# 14(15)-EpETrE

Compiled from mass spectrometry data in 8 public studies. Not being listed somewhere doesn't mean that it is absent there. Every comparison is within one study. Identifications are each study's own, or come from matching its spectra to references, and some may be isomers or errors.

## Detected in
corpus luteum (Bos taurus): 1 study
umbilical cord blood plasma (Homo sapiens): 1 study
blood plasma (Homo sapiens): 1 study
bronchoalveolar lavage fluid (Macaca mulatta): 1 study
blood plasma (Macaca mulatta): 1 study
left lung (Macaca mulatta): 1 study
right lung (Macaca mulatta): 1 study
trachea (Macaca mulatta): 1 study
adipose tissue (Mus musculus): 1 study
blood plasma (Mus musculus): 1 study
blood plasma (Ovis aries): 1 study
adipose tissue (Ovis aries): 1 study
colon (Rattus norvegicus): 1 study

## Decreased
EPA-FFA vs control diet, in tumor-adjacent normal colon of male F344 Pirc rats: 2.3× (n=7)
high-dose TP-252 plus naproxen vs control diet, in tumor-adjacent normal colon of male F344 Pirc rats: 3.3× (n=7)